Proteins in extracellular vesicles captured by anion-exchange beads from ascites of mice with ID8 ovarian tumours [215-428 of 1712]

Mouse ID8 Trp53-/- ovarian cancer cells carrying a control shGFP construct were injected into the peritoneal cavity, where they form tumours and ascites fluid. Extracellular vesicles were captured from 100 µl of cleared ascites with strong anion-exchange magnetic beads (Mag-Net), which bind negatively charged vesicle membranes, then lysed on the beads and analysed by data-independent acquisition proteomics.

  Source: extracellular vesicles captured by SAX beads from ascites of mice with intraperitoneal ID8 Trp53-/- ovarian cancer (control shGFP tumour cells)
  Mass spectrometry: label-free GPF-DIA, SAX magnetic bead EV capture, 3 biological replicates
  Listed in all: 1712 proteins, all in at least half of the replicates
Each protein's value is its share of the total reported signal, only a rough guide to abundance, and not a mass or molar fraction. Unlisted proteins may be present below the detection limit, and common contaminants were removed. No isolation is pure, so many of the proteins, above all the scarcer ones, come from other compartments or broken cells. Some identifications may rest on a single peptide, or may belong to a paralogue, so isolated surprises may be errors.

C1qb (Complement C1q subcomponent subunit B): 0.031%; Eef1b (Elongation factor 1-beta): 0.031%; Npm1 (Nucleophosmin): 0.031%; Lbp (Lipopolysaccharide-binding protein): 0.03%; Angpt2 (Angiopoietin-2): 0.03%; St13 (Hsc70-interacting protein): 0.03%; Apob (Apolipoprotein B-100): 0.03%; Apoa2 (Apolipoprotein A-II): 0.029%; H2-K1 (H-2 class I histocompatibility antigen, K-K alpha chain): 0.029%; Stip1 (Stress-induced-phosphoprotein 1): 0.029%; Eef2 (Elongation factor 2): 0.028%; Rab1a (Ras-related protein Rab-1A): 0.028%; Flna (Filamin-A): 0.028%; Flt4 (Vascular endothelial growth factor receptor 3): 0.028%; Pgk1 (Phosphoglycerate kinase 1): 0.028%; Naca (Nascent polypeptide-associated complex subunit alpha, muscle-specific form): 0.027%; Gnas (Neuroendocrine secretory protein 55): 0.027%; Nrp2 (Neuropilin-2): 0.027%.
Fmod (Fibromodulin): 0.027%; C1qtnf3 (Complement C1q tumor necrosis factor-related protein 3): 0.027%; Col5a2 (Collagen alpha-2(V) chain): 0.027%; Thbs3 (Thrombospondin-3): 0.027%; Lrp1 (Prolow-density lipoprotein receptor-related protein 1): 0.027%; Psmd2 (26S proteasome non-ATPase regulatory subunit 2): 0.027%; Adgrf5 (Adhesion G protein-coupled receptor F5): 0.027%; Psmc2 (26S proteasome regulatory subunit 7): 0.027%; Mars1 (Methionine--tRNA ligase, cytoplasmic): 0.026%; Trappc13 (Trafficking protein particle complex subunit 13): 0.026%; Psmb2 (Proteasome subunit beta type-2): 0.026%; P03976 (Ig kappa chain V-II region 17S29.1): 0.026%; C1ra (Complement C1r-A subcomponent): 0.026%; Psmb3 (Proteasome subunit beta type-3): 0.026%; Pdia4 (Protein disulfide-isomerase A4): 0.026%; Col3a1 (Collagen alpha-1(III) chain): 0.026%; P01787 (Ig heavy chain V regions TEPC 15/S107/HPCM1/HPCM2/HPCM3): 0.025%; Ahcy (Adenosylhomocysteinase): 0.025%.
G3bp1 (Ras GTPase-activating protein-binding protein 1): 0.025%; Ube2o ((E3-independent) E2 ubiquitin-conjugating enzyme UBE2O): 0.025%; Pfn1 (Profilin-1): 0.024%; Eno1 (Alpha-enolase): 0.024%; Gsn (Gelsolin): 0.024%; Rpl12 (Large ribosomal subunit protein uL11): 0.024%; Prdx1 (Peroxiredoxin-1): 0.024%; Actn4 (Alpha-actinin-4): 0.024%; P01643 (Ig kappa chain V-V region MOPC 173): 0.023%; Eif3b (Eukaryotic translation initiation factor 3 subunit B): 0.023%; Nucks1 (Nuclear ubiquitous casein and cyclin-dependent kinase substrate 1): 0.023%; Serpina11 (Serpin A11): 0.023%, detected in 2 of 3; Col14a1 (Collagen alpha-1(XIV) chain): 0.023%; Dspp (Dentin sialophosphoprotein): 0.023%; Camsap2 (Calmodulin-regulated spectrin-associated protein 2): 0.022%; Prg2 (Bone marrow proteoglycan): 0.022%; Rac1 (Ras-related C3 botulinum toxin substrate 1): 0.022%; Col6a2 (Collagen alpha-2(VI) chain): 0.022%.
Hspa4 (Heat shock 70 kDa protein 4): 0.022%; Dag1 (Dystroglycan 1): 0.022%; Ipo7 (Importin-7): 0.021%; Sec16a (Protein transport protein Sec16A): 0.021%; Myl6 (Myosin light polypeptide 6): 0.021%; Ipo11 (Importin-11): 0.021%; Psmc1 (26S proteasome regulatory subunit 4): 0.021%; Tubb4b (Tubulin beta-4B chain): 0.021%; C1qtnf12 (Adipolin): 0.021%; Phgdh (D-3-phosphoglycerate dehydrogenase): 0.021%; Copa (Coatomer subunit alpha): 0.02%; P01801 (Ig heavy chain V-III region J606): 0.02%; Rplp0 (Large ribosomal subunit protein uL10): 0.02%; Lrrc7 (Leucine-rich repeat-containing protein 7): 0.02%; Isg15 (Ubiquitin-like protein ISG15): 0.02%; Kpnb1 (Importin subunit beta-1): 0.02%; Eif4b (Eukaryotic translation initiation factor 4B): 0.02%; App (Amyloid-beta precursor protein): 0.02%.
Col6a1 (Collagen alpha-1(VI) chain): 0.02%; Adamtsl2 (ADAMTS-like protein 2): 0.02%; Apcs (Serum amyloid P-component): 0.02%; Cand1 (Cullin-associated NEDD8-dissociated protein 1): 0.02%; Rps2 (Small ribosomal subunit protein uS5): 0.02%; Agrn (Agrin): 0.02%; Agt (Angiotensinogen): 0.019%; Srl (Sarcalumenin): 0.019%; Apod (Apolipoprotein D): 0.019%; Nasp (Nuclear autoantigenic sperm protein): 0.019%; Ifnar2 (Interferon alpha/beta receptor 2): 0.019%; C1qc (Complement C1q subcomponent subunit C): 0.019%; Mmp19 (Matrix metalloproteinase-19): 0.019%; Bgn (Biglycan): 0.019%; Ighg/Ighg2a (Ig gamma-2A chain C region, A allele): 0.019%; C5 (Complement C5): 0.019%; Vat1 (Synaptic vesicle membrane protein VAT-1 homolog): 0.019%; Coro1b (Coronin-1B): 0.019%.
Mylk3/Mylk4/Mylk2 (Myosin light chain kinase 3): 0.019%; Tmprss13 (Transmembrane protease serine 13): 0.019%; Mgp (Matrix Gla protein): 0.019%; Gpx3 (Glutathione peroxidase 3): 0.019%; Heg1 (Protein HEG homolog 1): 0.018%; Aldoa (Fructose-bisphosphate aldolase A): 0.018%; Rab1b (Ras-related protein Rab-1B): 0.018%; Acot7 (Cytosolic acyl coenzyme A thioester hydrolase): 0.018%; Hspa9 (Stress-70 protein, mitochondrial): 0.018%, detected in 2 of 3; P18528 (Ig heavy chain V region 6.96): 0.018%; Cfb (Complement factor B): 0.018%; Epb42 (Protein 4.2): 0.018%; Ovgp1 (Oviduct-specific glycoprotein): 0.018%; Calu (Calumenin): 0.018%; Vars1 (Valine--tRNA ligase): 0.018%; Mtap (S-methyl-5'-thioadenosine phosphorylase): 0.018%; Fcn1 (Ficolin-1): 0.017%; Eif3c (Eukaryotic translation initiation factor 3 subunit C): 0.017%.
Cpn1 (Carboxypeptidase N catalytic chain): 0.017%; Taldo1 (Transaldolase): 0.017%; Ltbp2 (Latent-transforming growth factor beta-binding protein 2): 0.017%; Lamb1 (Laminin subunit beta-1): 0.017%; Ptges3 (Prostaglandin E synthase 3): 0.017%; Cltc (Clathrin heavy chain 1): 0.017%; Nrdc (Nardilysin): 0.017%; Tpm3 (Tropomyosin alpha-3 chain): 0.017%; Tubb1 (Tubulin beta-1 chain): 0.017%; Srsf6 (Serine/arginine-rich splicing factor 6): 0.016%; Gc (Vitamin D-binding protein): 0.016%; Igkv7-33 (Ig kappa chain V-I region S107A): 0.016%; Pygb (Glycogen phosphorylase, brain form): 0.016%; Capn2 (Calpain-2 catalytic subunit): 0.016%; Lama2 (Laminin subunit alpha-2): 0.016%; Apom (Apolipoprotein M): 0.016%; Lgi2 (Leucine-rich repeat LGI family member 2): 0.016%; Uso1 (General vesicular transport factor p115): 0.016%.
C9 (Complement component C9): 0.016%; Flnb (Filamin-B): 0.016%; Psmd13 (26S proteasome non-ATPase regulatory subunit 13): 0.016%; Mylk (Myosin light chain kinase, smooth muscle): 0.016%; Rps9 (Small ribosomal subunit protein uS4): 0.016%; Tfrc (Transferrin receptor protein 1): 0.016%; Chst15 (Carbohydrate sulfotransferase 15): 0.016%; Clic1 (Chloride intracellular channel protein 1): 0.016%; Srsf3 (Serine/arginine-rich splicing factor 3): 0.016%; Actr2 (Actin-related protein 2): 0.015%; Comp (Cartilage oligomeric matrix protein): 0.015%; H4c1 (Histone H4): 0.015%; Rab5c (Ras-related protein Rab-5C): 0.015%; Usp5 (Ubiquitin carboxyl-terminal hydrolase 5): 0.015%; Huwe1 (E3 ubiquitin-protein ligase HUWE1): 0.015%; Psmc5 (26S proteasome regulatory subunit 8): 0.015%; Lsp1 (Lymphocyte-specific protein 1): 0.014%; Srsf2 (Serine/arginine-rich splicing factor 2): 0.014%.
Msn (Moesin): 0.014%; Eif4a1 (Eukaryotic initiation factor 4A-I): 0.014%; Mapre1 (Microtubule-associated protein RP/EB family member 1): 0.014%; Epb41l2 (Band 4.1-like protein 2): 0.014%; Copb2 (Coatomer subunit beta'): 0.014%; Copg1 (Coatomer subunit gamma-1): 0.014%; Hyou1 (Hypoxia up-regulated protein 1): 0.014%; Dpysl2 (Dihydropyrimidinase-related protein 2): 0.014%; Mcm5 (DNA replication licensing factor MCM5): 0.014%; Heatr3 (HEAT repeat-containing protein 3): 0.014%; Vwf (von Willebrand factor): 0.014%; P01634 (Ig kappa chain V-V region MOPC 21): 0.013%; Hmgb2 (High mobility group protein B2): 0.013%; Jup (Junction plakoglobin): 0.013%; Emilin1 (EMILIN-1): 0.013%; Adgre5 (Adhesion G protein-coupled receptor E5): 0.013%; Hnrnpa1 (Heterogeneous nuclear ribonucleoprotein A1): 0.013%, detected in 2 of 3; Usp9x (Ubiquitin carboxyl-terminal hydrolase 9X): 0.013%.
Ddx39b (Spliceosome RNA helicase Ddx39b): 0.013%; Helb (DNA helicase B): 0.013%, detected in 2 of 3; Ank3 (Ankyrin-3): 0.013%; Aqp1 (Aquaporin-1): 0.013%, detected in 2 of 3; Tln1 (Talin-1): 0.013%; Rab11b (Ras-related protein Rab-11B): 0.013%; Rhoa (Transforming protein RhoA): 0.013%; Rplp2 (Large ribosomal subunit protein P2): 0.013%; Ctsb (Cathepsin B): 0.013%; Mfge8 (Lactadherin): 0.013%; Gps1 (COP9 signalosome complex subunit 1): 0.013%; P18525 (Ig heavy chain V region 5-84): 0.013%; Selenop (Selenoprotein P): 0.013%; Psmd3 (26S proteasome non-ATPase regulatory subunit 3): 0.013%; Klkb1 (Plasma kallikrein): 0.013%; Plxnb1 (Plexin-B1): 0.013%; Map1b (Microtubule-associated protein 1B): 0.013%; Psmd14 (26S proteasome non-ATPase regulatory subunit 14): 0.013%.
Lgals3bp (Galectin-3-binding protein): 0.013%; Uba2 (SUMO-activating enzyme subunit 2): 0.013%; Pmel (Melanocyte protein PMEL): 0.013%; Nutf2 (Nuclear transport factor 2): 0.013%; Ezr (Ezrin): 0.013%; Plod2 (Procollagen-lysine,2-oxoglutarate 5-dioxygenase 2): 0.012%; Rab7a (Ras-related protein Rab-7a): 0.012%; Lgals1 (Galectin-1): 0.012%; Gas1 (Growth arrest-specific protein 1): 0.012%; Gnai2 (Guanine nucleotide-binding protein G(i) subunit alpha-2): 0.012%; Cse1l (Exportin-2): 0.012%; Acta1 (Actin, alpha skeletal muscle): 0.012%; Anp32e (Acidic leucine-rich nuclear phosphoprotein 32 family member E): 0.012%, detected in 2 of 3; Man1a1 (Mannosyl-oligosaccharide 1,2-alpha-mannosidase IA): 0.012%; Rpsa (Small ribosomal subunit protein uS2): 0.012%; Serpine1 (Plasminogen activator inhibitor 1): 0.012%; Plau/St14 (Urokinase-type plasminogen activator): 0.012%; Psmd1 (26S proteasome non-ATPase regulatory subunit 1): 0.012%.
Hnrnpc (Heterogeneous nuclear ribonucleoproteins C1/C2): 0.012%; P01806 (Ig heavy chain V region 441): 0.012%; Copb1 (Coatomer subunit beta): 0.012%; Mgat5 (Alpha-1,6-mannosylglycoprotein 6-beta-N-acetylglucosaminyltransferase A): 0.012%; Ubr4 (E3 ubiquitin-protein ligase UBR4): 0.012%; Actn1 (Alpha-actinin-1): 0.012%; Rtn4 (Reticulon-4): 0.012%; Srsf7 (Serine/arginine-rich splicing factor 7): 0.012%; Pla2g7 (Platelet-activating factor acetylhydrolase): 0.012%; Rpl22 (Large ribosomal subunit protein eL22): 0.012%; Col1a1 (Collagen alpha-1(I) chain): 0.011%; Pcdh12 (Protocadherin-12): 0.011%; Ide (Insulin-degrading enzyme): 0.011%; Fasn (Fatty acid synthase): 0.011%; Vps35 (Vacuolar protein sorting-associated protein 35): 0.011%; Gars1 (Glycine--tRNA ligase): 0.011%.